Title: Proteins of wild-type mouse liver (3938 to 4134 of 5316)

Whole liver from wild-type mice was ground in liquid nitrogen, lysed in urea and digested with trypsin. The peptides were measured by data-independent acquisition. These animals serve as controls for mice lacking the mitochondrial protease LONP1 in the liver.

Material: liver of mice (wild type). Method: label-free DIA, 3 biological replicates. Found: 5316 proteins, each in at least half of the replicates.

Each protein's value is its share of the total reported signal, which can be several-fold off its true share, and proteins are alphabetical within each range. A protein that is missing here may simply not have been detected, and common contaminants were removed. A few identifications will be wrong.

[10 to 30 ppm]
  L-aminoadipate-semialdehyde dehydrogenase-phosphopantetheinyl transferase (Aasdhppt)
  Phospholipid-transporting ATPase ABCA1 (Abca1)
  ATP-dependent translocase ABCB1 (Abcb1a)
  ATP-binding cassette sub-family G member 8 (Abcg8)
  (Lyso)-N-acylphosphatidylethanolamine lipase (Abhd4)
  Acyl-coenzyme A thioesterase 11 (Acot11)
  Arf-GAP with dual PH domain-containing protein 2 (Adap2)
  5-aminolevulinate synthase, non-specific, mitochondrial (Alas1)
  Delta-1-pyrroline-5-carboxylate synthase (Aldh18a1)
  RNA demethylase ALKBH5 (Alkbh5)
  Anaphase-promoting complex subunit 1 (Anapc1)
  Anaphase-promoting complex subunit 4 (Anapc4)
  Angiopoietin-related protein 3 (Angptl3)
  Anthrax toxin receptor 2 (Antxr2)
  RNA helicase aquarius (Aqr)
  Rho GTPase-activating protein 42 (Arhgap42)
  E3 ubiquitin-protein ligase ARIH2 (Arih2)
  Damage-control phosphatase ARMT1 (Armt1)
  Calcium/calmodulin-dependent protein kinase type II subunit gamma (Camk2g)
  Calpain small subunit 1 (Capns1)
  Calcium-regulated heat stable protein 1 (Carhsp1)
  Histone-arginine methyltransferase CARM1 (Carm1)
  Coiled-coil domain-containing protein 6 (Ccdc6)
  CMRF35-like molecule 9 (Cd300lg)
  Cadherin-5 (Cdh5)
  Cyclin-dependent kinase 11B (Cdk11b)
  Cyclin-dependent kinase-like 5 (Cdkl5)
  Centrosomal protein of 170 kDa protein B (Cep170b)
  Cilia- and flagella-associated protein 20 (Cfap20)
  Rab proteins geranylgeranyltransferase component A 1 (Chm)
  Beta-chimaerin (Chn2)
  Claudin domain-containing protein 1 (Cldnd1)
  Bis(monoacylglycero)phosphate synthase CLN5 (Cln5)
  CCR4-NOT transcription complex subunit 10 (Cnot10)
  CCR4-NOT transcription complex subunit 7 (Cnot7)
  Cochlin (Coch)
  Conserved oligomeric Golgi complex subunit 1 (Cog1)
  Collagen alpha-1(I) chain (Col1a1)
  Coronin-2B (Coro2b)
  Cytokine receptor common subunit beta (Csf2rb)
  Homeobox protein cut-like 1 (Cux1)
  D-2-hydroxyglutarate dehydrogenase, mitochondrial (D2hgdh)
  DmX-like protein 2 (Dmxl2)
  Dedicator of cytokinesis protein 4 (Dock4)
  Dedicator of cytokinesis protein 9 (Dock9)
  Deoxyhypusine hydroxylase (Dohh)
  Endonuclease/exonuclease/phosphatase family domain-containing protein 1 (Eepd1)
  Elongin-A (Eloa)
  Endonuclease domain-containing 1 protein (Endod1)
  Coagulation factor XII (F12)
  Protein fem-1 homolog B (Fem1b)
  FH1/FH2 domain-containing protein 1 (Fhod1)
  H/ACA ribonucleoprotein complex subunit 1 (Gar1)
  GRB10-interacting GYF protein 1 (Gigyf1)
  Guanine nucleotide-binding protein G(I)/G(S)/G(T) subunit beta-1 (Gnb1)
  Golgi pH regulator (Gpr89)
  Glutamate-rich WD repeat-containing protein 1 (Grwd1)
  Transcription initiation factor IIB (Gtf2b)
  General transcription factor 3C polypeptide 2 (Gtf3c2)
  General transcription factor 3C polypeptide 4 (Gtf3c4)
  Adenosine 5'-monophosphoramidase HINT3 (Hint3)
  Hexokinase-1 (Hk1)
  Hexokinase-2 (Hk2)
  Inactive hydroxysteroid dehydrogenase-like protein 1 (Hsdl1)
  Integrin-linked kinase-associated serine/threonine phosphatase 2C (Ilkap)
  Integrator complex subunit 3 (Ints3)
  Integrin alpha-L (Itgal)
  Integrin alpha-V (Itgav)
  KN motif and ankyrin repeat domain-containing protein 2 (Kank2)
  BTB/POZ domain-containing adapter for CUL3-mediated RhoA degradation protein 3 (Kctd10)
  Lysine-specific demethylase 3B (Kdm3b)
  Keratin, type II cytoskeletal 7 (Krt7)
  Laminin subunit beta-1 (Lamb1)
  E3 ubiquitin-protein transferase MAEA (Maea)
  Dual specificity mitogen-activated protein kinase kinase 7 (Map2k7)
  Mitogen-activated protein kinase kinase kinase 5 (Map3k5)
  Microtubule-associated protein RP/EB family member 2 (Mapre2)
  MAP/microtubule affinity-regulating kinase 3 (Mark3)
  Mannan-binding lectin serine protease 1 (Masp1)
  Methyl-CpG-binding domain protein 2 (Mbd2)
  DNA replication licensing factor MCM5 (Mcm5)
  Mini-chromosome maintenance complex-binding protein (Mcmbp)
  Ribosome assembly protein METTL17, mitochondrial (Mettl17)
  Protein-L-histidine N-pros-methyltransferase (Mettl9)
  E3 ubiquitin-protein ligase MGRN1 (Mgrn1)
  Multiple PDZ domain protein (Mpdz)
  Large ribosomal subunit protein bL33m (Mrpl33)
  Large ribosomal subunit protein mL40 (Mrpl40)
  Large ribosomal subunit protein mL62 (Mrpl58)
  Peptide chain release factor 1-like, mitochondrial (Mtrf1l)
  Myosin-1 (Myh1)
  Myosin regulatory light polypeptide 9 (Myl9)
  N-alpha-acetyltransferase 20 (Naa20)
  N-acetylated-alpha-linked acidic dipeptidase 2 (Naalad2)
  Neurochondrin (Ncdn)
  Nucleoporin NDC1 (Ndc1)
  Nuclear factor NF-kappa-B p105 subunit (Nfkb1)
  Transcriptional repressor NF-X1 (Nfx1)
  60S ribosomal export protein NMD3 (Nmd3)
  NAD(P) transhydrogenase, mitochondrial (Nnt)
  Nucleolar complex protein 2 homolog (Noc2l)
  Nucleolar complex protein 3 homolog (Noc3l)
  Nucleolar protein 6 (Nol6)
  Ribosome biogenesis protein NSA2 homolog (Nsa2)
  5'-nucleotidase domain-containing protein 3 (Nt5dc3)
  Nucleobindin-2 (Nucb2)
  Diphosphoinositol polyphosphate phosphohydrolase 2 (Nudt4)
  2'-5'-oligoadenylate synthase 3 (Oas3)
  2-oxoglutarate and iron-dependent oxygenase domain-containing protein 3 (Ogfod3)
  Calcium release-activated calcium channel protein 1 (Orai1)
  Palmdelphin (Palmd)
  Peroxisomal N(1)-acetyl-spermine/spermidine oxidase (Paox)
  Protein mono-ADP-ribosyltransferase PARP12 (Parp12)
  InaD-like protein (Patj)
  PAX3- and PAX7-binding protein 1 (Paxbp1)
  p53 and DNA damage-regulated protein 1 (Pdrg1)
  Peroxisome assembly protein 12 (Pex12)
  Phosphorylase b kinase regulatory subunit alpha, skeletal muscle isoform (Phka1)
  GPI-anchor transamidase component PIGS (Pigs)
  Protein O-glucosyltransferase 1 (Poglut1)
  DNA-directed RNA polymerase II subunit RPB11 (Polr2j)
  Protein O-mannosyl-transferase 2 (Pomt2)
  Peptidyl-prolyl cis-trans isomerase H (Ppih)
  Vitamin K-dependent protein C (Proc)
  Pre-mRNA-processing factor 39 (Prpf39)
  Paraspeckle component 1 (Pspc1)
  Tyrosine-protein phosphatase non-receptor type 23 (Ptpn23)
  Pseudouridylate synthase 7 homolog (Pus7)
  Mitochondrial protein C2orf69 homolog (Q9D9H8)
  UV excision repair protein RAD23 homolog A (Rad23a)
  RNA-binding protein 12B-A (Rbm12b1)
  RNA-binding protein 8A (Rbm8a)
  Proto-oncogene c-Rel (Rel)
  Guanine nucleotide exchange factor subunit RIC1 (Ric1)
  Chaperone Ric-8A (Ric8a)
  Receptor-interacting serine/threonine-protein kinase 3 (Ripk3)
  E3 ubiquitin-protein ligase RNF135 (Rnf135)
  E3 ubiquitin-protein ligase RNF149 (Rnf149)
  Sterile alpha motif domain-containing protein 9-like (Samd9l)
  Succinate dehydrogenase assembly factor 4, mitochondrial (Sdhaf4)
  Selenoprotein S (Selenos)
  Swi5-dependent recombination DNA repair protein 1 homolog (Sfr1)
  SH3 domain-binding protein 2 (Sh3bp2)
  Protein Shroom2 (Shroom2)
  Nucleotide exchange factor SIL1 (Sil1)
  Solute carrier family 35 member B1 (Slc35b1)
  Multidrug and toxin extrusion protein 1 (Slc47a1)
  Solute carrier family 22 member 18 (Slc67a1)
  SWI/SNF-related matrix-associated actin-dependent regulator of chromatin subfamily A member 4 (Smarca4)
  SWI/SNF complex subunit SMARCC1 (Smarcc1)
  Serine/threonine-protein kinase SMG1 (Smg1)
  Son of sevenless homolog 1 (Sos1)
  Spartin (Spart)
  Protein spinster homolog 1 (Spns1)
  28S rRNA (uridine-N(3))-methyltransferase (Spout1)
  SLIT-ROBO Rho GTPase-activating protein 2 (Srgap2)
  Cohesin subunit SA-1 (Stag1)
  Signal transducer and transcription activator 6 (Stat6)
  Syntaxin-16 (Stx16)
  Syntaxin-binding protein 1 (Stxbp1)
  Syntaxin-binding protein 2 (Stxbp2)
  Inactive C-alpha-formylglycine-generating enzyme 2 (Sumf2)
  TBC domain-containing protein kinase-like protein (Tbck)
  Serine/threonine-protein kinase TBK1 (Tbk1)
  Telomere length regulation protein TEL2 homolog (Telo2)
  Telomerase protein component 1 (Tep1)
  Transmembrane protein 150A (Tmem150a)
  Membralin (Tmem259)
  Transmembrane protein 62 (Tmem62)
  Tubulin polymerization-promoting protein (Tppp)
  Thyroid receptor-interacting protein 6 (Trip6)
  tRNA dimethylallyltransferase (Trit1)
  tRNA (guanine(27)-N(2))-dimethyltransferase (Trmt1l)
  tRNA (uracil-5-)-methyltransferase homolog A (Trmt2a)
  tRNA (guanine(37)-N(1))-methyltransferase (Trmt5)
  Hamartin (Tsc1)
  Twinfilin-2 (Twf2)
  Thioredoxin-interacting protein (Txnip)
  Uridine-cytidine kinase-like 1 (Uckl1)
  Ubiquitin carboxyl-terminal hydrolase 25 (Usp25)
  Vascular non-inflammatory molecule 3 (Vnn3)
  Vacuolar protein sorting-associated protein 41 homolog (Vps41)
  Syndetin (Vps50)
  von Willebrand factor (Vwf)
  WD repeat and FYVE domain-containing protein 2 (Wdfy2)
  WD repeat-containing protein 13 (Wdr13)
  GATOR2 complex protein WDR24 (Wdr24)
  WD repeat domain phosphoinositide-interacting protein 4 (Wdr45)
  DNA repair protein complementing XP-C cells homolog (Xpc)
  YTH domain-containing family protein 2 (Ythdf2)
  Transcriptional repressor protein YY1 (Yy1)
  Zinc finger CCCH domain-containing protein 11A (Zc3h11a)
  Zinc finger C3HC-type protein 1 (Zc3hc1)
  AN1-type zinc finger protein 6 (Zfand6)
  Zinc finger protein 830 (Znf830)
  Zinc finger Ran-binding domain-containing protein 2 (Zranb2)
  Zinc finger SWIM domain-containing protein 8 (Zswim8)